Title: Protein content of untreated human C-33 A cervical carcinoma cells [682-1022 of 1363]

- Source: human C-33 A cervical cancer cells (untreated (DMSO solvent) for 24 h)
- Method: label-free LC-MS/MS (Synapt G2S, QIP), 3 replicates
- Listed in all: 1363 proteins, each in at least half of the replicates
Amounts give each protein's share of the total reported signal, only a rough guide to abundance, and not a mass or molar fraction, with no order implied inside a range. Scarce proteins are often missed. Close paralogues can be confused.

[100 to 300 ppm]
ACAT2 (Acetyl-CoA acetyltransferase, cytosolic); ACIN1 (Apoptotic chromatin condensation inducer in the nucleus); ACTL6A (Actin-like protein 6A); ADRM1 (Proteasomal ubiquitin receptor ADRM1); AFG2A (ATPase family gene 2 protein homolog A); AK2 (Adenylate kinase 2, mitochondrial); AKR1A1 (Aldo-keto reductase family 1 member A1); ALDH9A1 (4-trimethylaminobutyraldehyde dehydrogenase); ANP32CP (Putative uncharacterized protein ANP32CP); ANXA3 (Annexin A3); ANXA6 (Annexin A6); AP2A1 (AP-2 complex subunit alpha-1).
AP2A2 (AP-2 complex subunit alpha-2); AP3B1 (AP-3 complex subunit beta-1); AP3M1 (AP-3 complex subunit mu-1); APEX1 (DNA repair nuclease/redox regulator APEX1); APRT (Adenine phosphoribosyltransferase); ARPC3 (Actin-related protein 2/3 complex subunit 3); ARPC4 (Actin-related protein 2/3 complex subunit 4); ATG4D (Cysteine protease ATG4D); ATP1A1 (Sodium/potassium-transporting ATPase subunit alpha-1); ATP5F1C (ATP synthase F(1) complex subunit gamma, mitochondrial); ATP5PO (ATP synthase peripheral stalk subunit OSCP, mitochondrial); ATXN10 (Ataxin-10).
ATXN2L (Ataxin-2-like protein); BAG6 (Large proline-rich protein BAG6); BANF1 (Barrier-to-autointegration factor); BCCIP (BRCA2 and CDKN1A-interacting protein); BCLAF1 (Bcl-2-associated transcription factor 1); BLMH (Bleomycin hydrolase); BOLA2 (BolA-like protein 2); BTF3 (Transcription factor BTF3); BUB3 (Mitotic checkpoint protein BUB3); BZW2 (eIF5-mimic protein 1); C1QBP (Complement component 1 Q subcomponent-binding protein, mitochondrial); CAB39 (Calcium-binding protein 39).
CACNA2D3 (Voltage-dependent calcium channel subunit alpha-2/delta-3); CBR1 (Carbonyl reductase [NADPH] 1); CBX1 (Chromobox protein homolog 1); CCDC194 (Coiled-coil domain-containing protein 194); CDC123 (Translation initiation factor eIF2 assembly protein); CDK1 (Cyclin-dependent kinase 1); CDKN2A (Cyclin-dependent kinase inhibitor 2A); CDV3 (Protein CDV3 homolog); CGN (Cingulin); CLNS1A (Methylosome subunit pICln); CLTB (Clathrin light chain B); COPB2 (Coatomer subunit beta').
COPG1 (Coatomer subunit gamma-1); COPG2 (Coatomer subunit gamma-2); COPS4 (COP9 signalosome complex subunit 4); CORO1C (Coronin-1C); COX6B1 (Cytochrome c oxidase subunit 6B1); CPNE3 (Copine-3); CPNE4 (Copine-4); CPNE5 (Copine-5); CPNE6 (Copine-6); CPNE7 (Copine-7); CPNE8 (Copine-8); CRMP1 (Dihydropyrimidinase-related protein 1).
CRYZ (Quinone oxidoreductase); CS (Citrate synthase, mitochondrial); CSTB (Cystatin-B); CTPS1 (CTP synthase 1); CTPS2 (CTP synthase 2); CTTN (Src substrate cortactin); CUL2 (Cullin-2); DDX27 (Probable ATP-dependent RNA helicase DDX27); DDX4 (Probable ATP-dependent RNA helicase DDX4); DDX42 (ATP-dependent RNA helicase DDX42); DDX50 (ATP-dependent RNA helicase DDX50); DEK (Protein DEK).
DFFA (DNA fragmentation factor subunit alpha); DNAJA2 (DnaJ homolog subfamily A member 2); DNAJB1 (DnaJ homolog subfamily B member 1); DNM2 (Dynamin-2); DRG1 (Developmentally-regulated GTP-binding protein 1); DSTN (Destrin); DYNC1LI1 (Cytoplasmic dynein 1 light intermediate chain 1); DYNC1LI2 (Cytoplasmic dynein 1 light intermediate chain 2); DYNLL2 (Dynein light chain 2, cytoplasmic); EDC4 (Enhancer of mRNA-decapping protein 4); EEF1E1 (Eukaryotic translation elongation factor 1 epsilon-1); EIF1AY (Eukaryotic translation initiation factor 1A, Y-chromosomal).
EIF2A (Eukaryotic translation initiation factor 2A); EIF3D (Eukaryotic translation initiation factor 3 subunit D); EIF3J (Eukaryotic translation initiation factor 3 subunit J); EIF3K (Eukaryotic translation initiation factor 3 subunit K); EIF4B (Eukaryotic translation initiation factor 4B); EIF4E (Eukaryotic translation initiation factor 4E); EMG1 (Ribosomal RNA small subunit methyltransferase NEP1); EXOSC9 (Exosome complex component RRP45); FDPS (Farnesyl pyrophosphate synthase); FIGNL1 (Fidgetin-like protein 1); FKBP10 (Peptidyl-prolyl cis-trans isomerase FKBP10); FKBP1A (Peptidyl-prolyl cis-trans isomerase FKBP1A).
FKBP3 (Peptidyl-prolyl cis-trans isomerase FKBP3); FTSJ3 (pre-rRNA 2'-O-ribose RNA methyltransferase FTSJ3); FUBP3 (Far upstream element-binding protein 3); G3BP2 (Ras GTPase-activating protein-binding protein 2); G6PD (Glucose-6-phosphate 1-dehydrogenase); GEMIN5 (Gem-associated protein 5); GET3 (ATPase GET3); GID8 (Glucose-induced degradation protein 8 homolog); GLMN (Glomulin); GLOD4 (Glyoxalase domain-containing protein 4); GLRX3 (Glutaredoxin-3); GNB1 (Guanine nucleotide-binding protein G(I)/G(S)/G(T) subunit beta-1).
GNL3 (Guanine nucleotide-binding protein-like 3); GNPDA2 (Glucosamine-6-phosphate deaminase 2); GNPNAT1 (Glucosamine 6-phosphate N-acetyltransferase); GRID2IP (Delphilin); GRWD1 (Glutamate-rich WD repeat-containing protein 1); GSPT2 (Eukaryotic peptide chain release factor GTP-binding subunit ERF3B); GSR (Glutathione reductase, mitochondrial); GTF2I (General transcription factor II-I); GTPBP4 (GTP-binding protein 4); H3-3A (Histone H3.3); H3-5 (Histone H3.3C); HARS1 (Histidine--tRNA ligase, cytoplasmic).
HAT1 (Histone acetyltransferase type B catalytic subunit); HCFC1 (Host cell factor 1); HDAC1 (Histone deacetylase 1); HDAC2 (Histone deacetylase 2); HDGF (Hepatoma-derived growth factor); HEATR1 (HEAT repeat-containing protein 1); HEATR3 (HEAT repeat-containing protein 3); HK1 (Hexokinase-1); HNRNPA0 (Heterogeneous nuclear ribonucleoprotein A0); HNRNPUL1 (Heterogeneous nuclear ribonucleoprotein U-like protein 1); HP1BP3 (Heterochromatin protein 1-binding protein 3); HSP90B2P (Putative endoplasmin-like protein).
HSPA14 (Heat shock 70 kDa protein 14); HSPBP1 (Hsp70-binding protein 1); IDE (Insulin-degrading enzyme); IGF2BP2 (Insulin-like growth factor 2 mRNA-binding protein 2); ILK (Scaffold protein ILK); ILKAP (Integrin-linked kinase-associated serine/threonine phosphatase 2C); ISYNA1 (Inositol-3-phosphate synthase 1); KHDRBS1 (KH domain-containing, RNA-binding, signal transduction-associated protein 1); KIF11 (Kinesin-like protein KIF11); KIF5A (Kinesin heavy chain isoform 5A); KIF5C (Kinesin heavy chain isoform 5C); KPNA6 (Importin subunit alpha-7).
KRT7 (Keratin, type II cytoskeletal 7); KRT8 (Keratin, type II cytoskeletal 8); LAP3 (Cytosol aminopeptidase); LRRC47 (Leucine-rich repeat-containing protein 47); LRRC59 (Leucine-rich repeat-containing protein 59); LSM12 (Protein LSM12); LSM3 (U6 snRNA-associated Sm-like protein LSm3); LUC7L (Putative RNA-binding protein Luc7-like 1); LUC7L2 (Putative RNA-binding protein Luc7-like 2); MAGEA9 (Melanoma-associated antigen 9); MAGOH (Protein mago nashi homolog); MAGOHB (Protein mago nashi homolog 2).
MAPK1 (Mitogen-activated protein kinase 1); MAPRE1 (Microtubule-associated protein RP/EB family member 1); MAT2B (Methionine adenosyltransferase 2 subunit beta); MRTO4 (mRNA turnover protein 4 homolog); MTA1 (Metastasis-associated protein MTA1); MTA2 (Metastasis-associated protein MTA2); MYG1 (MYG1 exonuclease); MYL9 (Myosin regulatory light polypeptide 9); NAA10 (N-alpha-acetyltransferase 10); NACA4P (Putative nascent polypeptide-associated complex subunit alpha-like protein); NAMPT (Nicotinamide phosphoribosyltransferase); NAP1L4 (Nucleosome assembly protein 1-like 4).
NCBP1 (Nuclear cap-binding protein subunit 1); NDC80 (Kinetochore protein NDC80 homolog); NIT2 (Omega-amidase NIT2); NMT1 (Glycylpeptide N-tetradecanoyltransferase 1); NOP56 (Nucleolar protein 56); NPEPPSL1 (Puromycin-sensitive aminopeptidase-like protein); NQO1 (NAD(P)H dehydrogenase [quinone] 1); NRDC (Nardilysin); NSF (Vesicle-fusing ATPase); NT5C2 (Cytosolic purine 5'-nucleotidase); NUDT21 (Cleavage and polyadenylation specificity factor subunit 5); NUDT5 (ADP-sugar pyrophosphatase).
NUP155 (Nuclear pore complex protein Nup155); NUP54 (Nucleoporin p54); NUTF2 (Nuclear transport factor 2); NWD1 (NACHT domain- and WD repeat-containing protein 1); OTUB1 (Ubiquitin thioesterase OTUB1); OXSR1 (Serine/threonine-protein kinase OSR1); PABPC5 (Polyadenylate-binding protein 5); PAFAH1B2 (Platelet-activating factor acetylhydrolase IB subunit alpha2); PAFAH1B3 (Platelet-activating factor acetylhydrolase IB subunit alpha1); PAIP1 (Polyadenylate-binding protein-interacting protein 1); PAPSS1 (Bifunctional 3'-phosphoadenosine 5'-phosphosulfate synthase 1); PBK (Lymphokine-activated killer T-cell-originated protein kinase).
PDCD6 (Programmed cell death protein 6); PEPD (Xaa-Pro dipeptidase); PES1 (Pescadillo homolog); PFDN5 (Prefoldin subunit 5); PFDN6 (Prefoldin subunit 6); PFN2 (Profilin-2); PGLS (6-phosphogluconolactonase); PKLR (Pyruvate kinase PKLR); PLIN3 (Perilipin-3); PLK2 (Serine/threonine-protein kinase PLK2); PLOD1 (Procollagen-lysine,2-oxoglutarate 5-dioxygenase 1); PLS1 (Plastin-1).
PPAT (Amidophosphoribosyltransferase); PPIAL4D (Peptidyl-prolyl cis-trans isomerase A-like 4D); PPIAL4F (Peptidyl-prolyl cis-trans isomerase A-like 4F); PPIAL4G (Peptidyl-prolyl cis-trans isomerase A-like 4G); PPM1G (Protein phosphatase 1G); PPME1 (Protein phosphatase methylesterase 1); PPP2R2A (Serine/threonine-protein phosphatase 2A 55 kDa regulatory subunit B alpha isoform); PPP4C (Serine/threonine-protein phosphatase 4 catalytic subunit); PRDX5 (Peroxiredoxin-5, mitochondrial); PREP (Prolyl endopeptidase); PRKAR2A (cAMP-dependent protein kinase type II-alpha regulatory subunit); PRPF6 (Pre-mRNA-processing factor 6).
PSMA2 (Proteasome subunit alpha type-2); PSMB2 (Proteasome subunit beta type-2); PSMB5 (Proteasome subunit beta type-5); PSMB6 (Proteasome subunit beta type-6); PSMD4 (26S proteasome non-ATPase regulatory subunit 4); PSMD8 (26S proteasome non-ATPase regulatory subunit 8); PSME1 (Proteasome activator complex subunit 1); PSPC1 (Paraspeckle component 1); PTPA (Serine/threonine-protein phosphatase 2A activator); PUF60 (Poly(U)-binding-splicing factor PUF60); PYGB (Glycogen phosphorylase, brain form); Q56UQ5 (TPT1-like protein).
QARS1 (Glutamine--tRNA ligase); RAB12 (Ras-related protein Rab-12); RAB14 (Ras-related protein Rab-14); RAB1B (Ras-related protein Rab-1B); RAB35 (Ras-related protein Rab-35); RAB5C (Ras-related protein Rab-5C); RAB7A (Ras-related protein Rab-7a); RAD23B (UV excision repair protein RAD23 homolog B); RAE1 (mRNA export factor RAE1); RBM3 (RNA-binding protein 3); RBM4 (RNA-binding protein 4); RBM4B (RNA-binding protein 4B).
RO60 (RNA-binding protein RO60); RPIA (Ribose-5-phosphate isomerase); RPL13AP3 (Putative ribosomal protein uL13-like); RPL22 (Large ribosomal subunit protein eL22); RPL22L1 (Ribosomal protein eL22-like); RPL35A (Large ribosomal subunit protein eL33); RPL36A (Large ribosomal subunit protein eL42); RPL36AL (Ribosomal protein eL42-like); RPL37AP8 (Putative ribosomal protein eL43-like); RPS23 (Small ribosomal subunit protein uS12); RPS28 (Small ribosomal subunit protein eS28); RRM2 (Ribonucleoside-diphosphate reductase subunit M2).
RTRAF (RNA transcription, translation and transport factor protein); RUSC2 (AP-4 complex accessory subunit RUSC2); SAFB (Scaffold attachment factor B1); SAFB2 (Scaffold attachment factor B2); SAR1A (Small COPII coat GTPase SAR1A); SAR1B (Small COPII coat GTPase SAR1B); SARNP (SAP domain-containing ribonucleoprotein); SEC23B (Protein transport protein Sec23B); SEC31A (Protein transport protein Sec31A); SEPHS1 (Selenide, water dikinase 1); SEPTIN6 (Septin-6); SEPTIN7 (Septin-7).
SERPINB6 (Serpin B6); SF1 (Splicing factor 1); SF3A3 (Splicing factor 3A subunit 3); SF3B2 (Splicing factor 3B subunit 2); SF3B6 (Splicing factor 3B subunit 6); SHMT1 (Serine hydroxymethyltransferase, cytosolic); SHMT2 (Serine hydroxymethyltransferase, mitochondrial); SLC25A3 (Solute carrier family 25 member 3); SLC3A2 (Amino acid transporter heavy chain SLC3A2); SMARCC1 (SWI/SNF complex subunit SMARCC1); SMC3 (Structural maintenance of chromosomes protein 3); SNAP91 (Clathrin coat assembly protein AP180).
SNCA (Alpha-synuclein); SNRNP70 (U1 small nuclear ribonucleoprotein 70 kDa); SNRPA1 (U2 small nuclear ribonucleoprotein A'); SNRPGP15 (Putative small nuclear ribonucleoprotein G-like protein 15); SNX3 (Sorting nexin-3); SRP68 (Signal recognition particle subunit SRP68); SRP72 (Signal recognition particle subunit SRP72); SRRT (Serrate RNA effector molecule homolog); SRSF12 (Serine/arginine-rich splicing factor 12); SRSF2 (Serine/arginine-rich splicing factor 2); SRSF8 (Serine/arginine-rich splicing factor 8); STAU1 (Double-stranded RNA-binding protein Staufen homolog 1).
STK25 (Serine/threonine-protein kinase 25); STMN2 (Stathmin-2); STRBP (Spermatid perinuclear RNA-binding protein); TAGLN (Transgelin); TARDBP (TAR DNA-binding protein 43); TBCA (Tubulin-specific chaperone A); TBL3 (Transducin beta-like protein 3); TCEA1 (Transcription elongation factor A protein 1); TCOF1 (Treacle protein); THOP1 (Thimet oligopeptidase); TIA1 (Cytotoxic granule associated RNA binding protein TIA1); TIAL1 (Nucleolysin TIAR).
TIMM13 (Mitochondrial import inner membrane translocase subunit Tim13); TMEM131L (Transmembrane protein 131-like); TOP2A (DNA topoisomerase 2-alpha); TRA2A (Transformer-2 protein homolog alpha); TRA2B (Transformer-2 protein homolog beta); TRIP12 (E3 ubiquitin-protein ligase TRIP12); TRIP13 (Pachytene checkpoint protein 2 homolog); TRMT112 (Multifunctional methyltransferase subunit TRM112-like protein); TTLL12 (Tubulin--tyrosine ligase-like protein 12); TXNDC12 (Thioredoxin domain-containing protein 12); TXNL1 (Thioredoxin-like protein 1); TXNRD1 (Thioredoxin reductase 1, cytoplasmic).
UBA2 (SUMO-activating enzyme subunit 2); UBA6 (Ubiquitin-like modifier-activating enzyme 6); UBE2C (Ubiquitin-conjugating enzyme E2 C); UBE2I (SUMO-conjugating enzyme UBC9); UBE2L3 (Ubiquitin-conjugating enzyme E2 L3); UBE2NL (Putative ubiquitin-conjugating enzyme E2 N-like); UBE2V2 (Ubiquitin-conjugating enzyme E2 variant 2); UBQLN2 (Ubiquilin-2); UBQLN4 (Ubiquilin-4); UCHL5 (Ubiquitin carboxyl-terminal hydrolase isozyme L5); UNC45A (Protein unc-45 homolog A); USO1 (General vesicular transport factor p115).
USP5 (Ubiquitin carboxyl-terminal hydrolase 5); USP7 (Ubiquitin carboxyl-terminal hydrolase 7); VAT1 (Synaptic vesicle membrane protein VAT-1 homolog); VBP1 (Prefoldin subunit 3); VDAC1 (Non-selective voltage-gated ion channel VDAC1); VDAC2 (Non-selective voltage-gated ion channel VDAC2); VPS26A (Vacuolar protein sorting-associated protein 26A); VPS4A (Vacuolar protein sorting-associated protein 4A); VPS4B (Vacuolar protein sorting-associated protein 4B); WDR12 (Ribosome biogenesis protein WDR12); WDR3 (WD repeat-containing protein 3); XPNPEP1 (Xaa-Pro aminopeptidase 1).
XPOT (Exportin-T); XRN2 (5'-3' exoribonuclease 2); YBX2 (Y-box-binding protein 2); YBX3 (Y-box-binding protein 3); ZYX (Zyxin).